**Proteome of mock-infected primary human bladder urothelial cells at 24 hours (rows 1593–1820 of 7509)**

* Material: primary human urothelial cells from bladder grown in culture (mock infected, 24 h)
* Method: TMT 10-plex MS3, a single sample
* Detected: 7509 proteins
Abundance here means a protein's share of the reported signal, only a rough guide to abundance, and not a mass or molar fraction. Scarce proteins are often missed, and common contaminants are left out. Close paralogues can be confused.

Splicing factor 3A subunit 2 (SF3A2): 0.017%; Signal transducing adapter molecule 1 (STAM): 0.017%; RUN and FYVE domain-containing protein 2 (RUFY2): 0.017%; WD repeat-containing protein 43 (WDR43): 0.017%; Vacuolar protein sorting-associated protein 37B (VPS37B): 0.017%; Calcium homeostasis endoplasmic reticulum protein (CHERP): 0.017%; E3 ubiquitin-protein ligase TRIM33 (TRIM33): 0.017%; 3'-5' RNA helicase YTHDC2 (YTHDC2): 0.017%; Cell surface hyaluronidase CEMIP2 (CEMIP2): 0.017%.
Symplekin (SYMPK): 0.017%; Tricarboxylate transport protein, mitochondrial (SLC25A1): 0.017%; Probable U3 small nucleolar RNA-associated protein 11 (UTP11): 0.017%; Trinucleotide repeat-containing gene 6B protein (TNRC6B): 0.017%; Splicing factor YJU2 (YJU2): 0.017%; SH2/SH3 adapter protein NCK1 (NCK1): 0.017%; Protein MEMO1 (MEMO1): 0.017%; Guanine nucleotide-binding protein G(i) subunit alpha-2 (GNAI2): 0.017%; N-acetyltaurine hydrolase (PTER): 0.017%.
Large ribosomal subunit protein eL22 (RPL22): 0.016%; Nuclear pore complex protein Nup160 (NUP160): 0.016%; Vacuolar protein-sorting-associated protein 36 (VPS36): 0.016%; Serine/threonine-protein kinase MRCK alpha (CDC42BPA): 0.016%; E3 ubiquitin-protein ligase UBR1 (UBR1): 0.016%; Zinc finger CCCH domain-containing protein 11A (ZC3H11A): 0.016%; Sodium bicarbonate cotransporter 3 (SLC4A7): 0.016%; Ephrin-B1 (EFNB1): 0.016%; Tubulin-specific chaperone D (TBCD): 0.016%.
F-box-like/WD repeat-containing protein TBL1XR1 (TBL1XR1): 0.016%; Uncharacterized protein (K7EKZ2): 0.016%; Oxysterol-binding protein-related protein 3 (OSBPL3): 0.016%; Neurofibromin (NF1): 0.016%; Cytoplasmic FMR1-interacting protein 1 (CYFIP1): 0.016%; Golgin subfamily A member 5 (GOLGA5): 0.016%; Small glutamine-rich tetratricopeptide repeat-containing protein alpha (SGTA): 0.016%; Centromere/kinetochore protein zw10 homolog (ZW10): 0.016%; Anamorsin (CIAPIN1): 0.016%.
Coiled-coil domain-containing protein 186 (CCDC186): 0.016%; Zinc finger protein 292 (ZNF292): 0.016%; Anaphase-promoting complex subunit 7 (ANAPC7): 0.016%; Peptidyl-prolyl cis-trans isomerase H (PPIH): 0.016%; Pleiotropic regulator 1 (PLRG1): 0.016%; Serine/threonine-protein phosphatase PP1-gamma catalytic subunit (PPP1CC): 0.016%; Ataxin-2 (ATXN2): 0.016%; Fermitin family homolog 2 (FERMT2): 0.016%; Vacuolar protein sorting-associated protein 41 homolog (VPS41): 0.016%.
Disks large homolog 5 (DLG5): 0.016%; LIM and calponin homology domains-containing protein 1 (LIMCH1): 0.016%; U3 small nucleolar RNA-associated protein 4 homolog (UTP4): 0.016%; Serine/threonine-protein phosphatase 2B catalytic subunit beta isoform (PPP3CB): 0.016%; Serine/threonine-protein phosphatase 2A 65 kDa regulatory subunit A beta isoform (PPP2R1B): 0.016%; Protein FAM98B (FAM98B): 0.016%; Rho guanine nucleotide exchange factor 7 (ARHGEF7): 0.016%; Erlin-1 (ERLIN1): 0.016%; Dynactin subunit 2 (DCTN2): 0.016%.
Nucleosome-remodeling factor subunit BPTF (BPTF): 0.016%; Serine/threonine-protein phosphatase 6 regulatory subunit 3 (PPP6R3): 0.016%; EH domain-containing protein 1 (EHD1): 0.016%; Protein FRG1 (FRG1): 0.016%; WD repeat and HMG-box DNA-binding protein 1 (WDHD1): 0.016%; RNA-binding protein FUS (FUS): 0.016%; Actin-related protein 2/3 complex subunit 1B (ARPC1B): 0.016%; Ras-related protein Rab-18 (RAB18): 0.016%; Cell division cycle protein 23 homolog (CDC23): 0.016%.
Transmembrane emp24 domain-containing protein 9 (TMED9): 0.016%; NADH dehydrogenase [ubiquinone] 1 alpha subcomplex subunit 9, mitochondrial (NDUFA9): 0.016%; Serine/threonine-protein kinase 3 (STK3): 0.016%; RNA polymerase-associated protein CTR9 homolog (CTR9): 0.016%; Adenosylhomocysteinase 3 (AHCYL2): 0.016%; Small ribosomal subunit protein mS22 (MRPS22): 0.016%; Probable ATP-dependent RNA helicase DDX47 (DDX47): 0.016%; Transforming protein RhoA (RHOA): 0.016%; Cytosolic 5'-nucleotidase 3A (NT5C3A): 0.016%.
Guanine nucleotide-binding protein G(s) subunit alpha isoforms XLas (GNAS): 0.016%; Succinate dehydrogenase [ubiquinone] iron-sulfur subunit, mitochondrial (SDHB): 0.016%; Transmembrane 9 superfamily member 3 (TM9SF3): 0.016%; Proteasome activator complex subunit 1 (PSME1): 0.016%; Tumor protein D54 (TPD52L2): 0.016%; Serine/threonine-protein phosphatase 2A 56 kDa regulatory subunit alpha isoform (PPP2R5A): 0.016%; Thrombospondin type-1 domain-containing protein 4 (THSD4): 0.016%; Hepatoma-derived growth factor-related protein 2 (HDGFL2): 0.016%; E3 ubiquitin-protein ligase ZNF598 (ZNF598): 0.016%.
Serine/arginine-rich splicing factor 4 (SRSF4): 0.016%; ADP-ribosylation factor-binding protein GGA1 (GGA1): 0.016%; NAD(P)H-hydrate epimerase (NAXE): 0.016%; Glypican-1 (GPC1): 0.016%; Coatomer subunit epsilon (COPE): 0.016%; Mannose-1-phosphate guanylyltransferase regulatory subunit alpha (GMPPA): 0.016%; Homer protein homolog 3 (HOMER3): 0.016%; 60S ribosomal export protein NMD3 (NMD3): 0.016%; Arf-GAP with coiled-coil, ANK repeat and PH domain-containing protein 2 (ACAP2): 0.016%.
Protein phosphatase 1 regulatory subunit 7 (PPP1R7): 0.016%; Carboxypeptidase D (CPD): 0.016%; DNA ligase 3 (LIG3): 0.016%; Ras suppressor protein 1 (RSU1): 0.016%; Protein POF1B (POF1B): 0.016%; Small ribosomal subunit protein uS11 (RPS14): 0.016%; Stromal interaction molecule 1 (STIM1): 0.016%; NADH dehydrogenase [ubiquinone] flavoprotein 2, mitochondrial (NDUFV2): 0.016%; Receptor-interacting serine/threonine-protein kinase 1 (RIPK1): 0.016%.
Filamin-binding LIM protein 1 (FBLIM1): 0.016%; Bcl-2-like protein 2 (BCL2L2): 0.016%; Very large A-kinase anchor protein (CRYBG3): 0.016%; Prefoldin subunit 2 (PFDN2): 0.016%; Protein S100-P (S100P): 0.016%; F-box only protein 22 (FBXO22): 0.016%; WASH complex subunit 4 (WASHC4): 0.016%; Microtubule cross-linking factor 1 (MTCL1): 0.016%; Pseudouridylate synthase 1 homolog (PUS1): 0.016%.
Protein IWS1 homolog (IWS1): 0.016%; Zinc finger FYVE domain-containing protein 16 (ZFYVE16): 0.016%; F-actin-capping protein subunit alpha-1 (CAPZA1): 0.016%; Intermembrane lipid transfer protein VPS13A (VPS13A): 0.016%; Disks large homolog 1 (DLG1): 0.016%; Large ribosomal subunit protein uL24 (RPL26): 0.016%; Testis-expressed protein 2 (TEX2): 0.016%; Signal-induced proliferation-associated 1-like protein 1 (SIPA1L1): 0.016%; Condensin complex subunit 3 (NCAPG): 0.016%.
Conserved oligomeric Golgi complex subunit 6 (COG6): 0.016%; Sorting nexin-5 (SNX5): 0.016%; Nuclear receptor corepressor 1 (NCOR1): 0.016%; Glia-derived nexin (SERPINE2): 0.016%; Nuclear protein localization protein 4 homolog (NPLOC4): 0.016%; Ribosome biogenesis regulatory protein homolog (RRS1): 0.016%; Segment polarity protein dishevelled homolog DVL-2 (DVL2): 0.016%; Medium-chain acyl-CoA ligase ACSF2, mitochondrial (ACSF2): 0.016%; Phospholipid hydroperoxide glutathione peroxidase GPX4 (GPX4): 0.016%.
Tubulin alpha-4A chain (TUBA4A): 0.016%; Pleckstrin-2 (PLEK2): 0.016%; 40S ribosomal protein S27-like (RPS27L): 0.016%; Gamma-taxilin (TXLNG): 0.016%; Protein phosphatase 1A (PPM1A): 0.016%; 26S proteasome non-ATPase regulatory subunit 4 (PSMD4): 0.016%; Conserved oligomeric Golgi complex subunit 3 (COG3): 0.016%; Proteasome activator complex subunit 2 (PSME2): 0.016%; Peptidyl-prolyl cis-trans isomerase E (PPIE): 0.016%.
Tensin-3 (TNS3): 0.016%; Rho guanine nucleotide exchange factor 10 (ARHGEF10): 0.016%; GDP-L-fucose synthase (GFUS): 0.016%; Intersectin-2 (ITSN2): 0.016%; Anaphase-promoting complex subunit 1 (ANAPC1): 0.016%; Small ribosomal subunit protein uS9m (MRPS9): 0.016%; Dehydrogenase/reductase SDR family member 7 (DHRS7): 0.016%; Exportin-T (XPOT): 0.016%; Mediator of RNA polymerase II transcription subunit 12 (MED12): 0.016%.
Medium-chain specific acyl-CoA dehydrogenase, mitochondrial (ACADM): 0.016%; Ribonuclease inhibitor (RNH1): 0.016%; Pre-mRNA-splicing factor ATP-dependent RNA helicase PRP16 (DHX38): 0.016%; Phosphatidylinositol 5-phosphate 4-kinase type-2 beta (PIP4K2B): 0.015%; Ras-related protein Rab-8A (RAB8A): 0.015%; Serine/threonine-protein phosphatase 1 regulatory subunit 10 (PPP1R10): 0.015%; Kinesin-like protein KIF13B (KIF13B): 0.015%; Tyrosine-protein phosphatase non-receptor type 9 (PTPN9): 0.015%; Huntingtin-interacting protein 1-related protein (HIP1R): 0.015%.
ATP-dependent RNA helicase DDX50 (DDX50): 0.015%; Ras GTPase-activating-like protein IQGAP3 (IQGAP3): 0.015%; Ras-related protein Rab-11B (RAB11B): 0.015%; Multidrug resistance-associated protein 1 (ABCC1): 0.015%; Programmed cell death protein 4 (PDCD4): 0.015%; Endoplasmic reticulum metallopeptidase 1 (ERMP1): 0.015%; Small ribosomal subunit protein uS10 (RPS20): 0.015%; MAP/microtubule affinity-regulating kinase 3 (MARK3): 0.015%; E3 ubiquitin-protein ligase KCMF1 (KCMF1): 0.015%.
Conserved oligomeric Golgi complex subunit 7 (COG7): 0.015%; Nucleoporin NUP188 (NUP188): 0.015%; Small nuclear ribonucleoprotein Sm D3 (SNRPD3): 0.015%; Inactive rhomboid protein 2 (RHBDF2): 0.015%; Complement component 1 Q subcomponent-binding protein, mitochondrial (C1QBP): 0.015%; DNA repair nuclease/redox regulator APEX1 (APEX1): 0.015%; Filamin A-interacting protein 1-like (FILIP1L): 0.015%; Hexokinase HKDC1 (HKDC1): 0.015%; Elongin-C (ELOC): 0.015%.
Glutamate--cysteine ligase regulatory subunit (GCLM): 0.015%; Metastasis-associated protein MTA1 (MTA1): 0.015%; RNA-binding protein 10 (RBM10): 0.015%; Caspase-4 (CASP4): 0.015%; Glutamine amidotransferase-like class 1 domain-containing protein 3, mitochondrial (GATD3): 0.015%; 1-phosphatidylinositol 4,5-bisphosphate phosphodiesterase eta-2 (PLCH2): 0.015%; Nuclear receptor corepressor 2 (NCOR2): 0.015%; Protein transport protein Sec24B (SEC24B): 0.015%; La-related protein 7 (LARP7): 0.015%.
Autophagy-related protein 16-1 (ATG16L1): 0.015%; Calcium-activated chloride channel regulator 2 (CLCA2): 0.015%; Neurobeachin-like protein 1 (NBEAL1): 0.015%; Translation initiation factor eIF2B subunit gamma (EIF2B3): 0.015%; Sorting and assembly machinery component 50 homolog (SAMM50): 0.015%; Ankyrin repeat domain-containing protein SOWAHC (SOWAHC): 0.015%; Tubulin-specific chaperone E (TBCE): 0.015%; Receptor-type tyrosine-protein phosphatase kappa (PTPRK): 0.015%; Serine/threonine-protein kinase N2 (PKN2): 0.015%.
Mitochondrial import receptor subunit TOM34 (TOMM34): 0.015%; NADH-cytochrome b5 reductase 1 (CYB5R1): 0.015%; Transcriptional regulator ATRX (ATRX): 0.015%; Vacuolar protein sorting-associated protein VTA1 homolog (VTA1): 0.015%; Tuftelin-interacting protein 11 (TFIP11): 0.015%; NHS-like protein 3 (NHSL3): 0.015%; Melanoma inhibitory activity protein 2 (MIA2): 0.015%; U3 small nucleolar RNA-associated protein 18 homolog (UTP18): 0.015%; DIS3-like exonuclease 2 (DIS3L2): 0.015%.
Parathymosin (PTMS): 0.015%; Spermatogenesis-defective protein 39 homolog (VIPAS39): 0.015%; RNA-binding protein EWS (EWSR1): 0.015%; Kinetochore-associated protein 1 (KNTC1): 0.015%; Protein phosphatase 3 catalytic subunit alpha (PPP3CA): 0.015%; TIP41-like protein (TIPRL): 0.015%; FYVE, RhoGEF and PH domain-containing protein 6 (FGD6): 0.015%; Torsin-1A-interacting protein 1 (TOR1AIP1): 0.015%; Formin-like protein 2 (FMNL2): 0.015%.
Elongator complex protein 2 (ELP2): 0.015%; Translation initiation factor eIF2B subunit beta (EIF2B2): 0.015%; Flotillin-2 (FLOT2): 0.015%; Isocitrate dehydrogenase [NADP], mitochondrial (IDH2): 0.015%; Fibronectin type-III domain-containing protein 3A (FNDC3A): 0.015%; Cyclin-dependent kinase 1 (CDK1): 0.015%; GTP-binding nuclear protein Ran (RAN): 0.015%; Eukaryotic translation initiation factor 3 subunit M (EIF3M): 0.015%; Long-chain-fatty-acid--CoA ligase 4 (ACSL4): 0.015%.
Large ribosomal subunit protein mL44 (MRPL44): 0.015%; IST1 homolog (IST1): 0.015%; tRNA:m(4)X modification enzyme TRM13 homolog (TRMT13): 0.015%; Ribosomal RNA processing protein 1 homolog A (RRP1): 0.015%; Deoxycytidylate deaminase (DCTD): 0.015%; Atlastin-2 (ATL2): 0.015%; CCHC-type zinc finger nucleic acid binding protein (CNBP): 0.015%; Oxysterol-binding protein-related protein 6 (OSBPL6): 0.015%; Myosin light chain kinase, smooth muscle (MYLK): 0.015%.
Calcium-binding protein 39 (CAB39): 0.015%; Dedicator of cytokinesis protein 5 (DOCK5): 0.015%; TBC1 domain family member 5 (TBC1D5): 0.015%.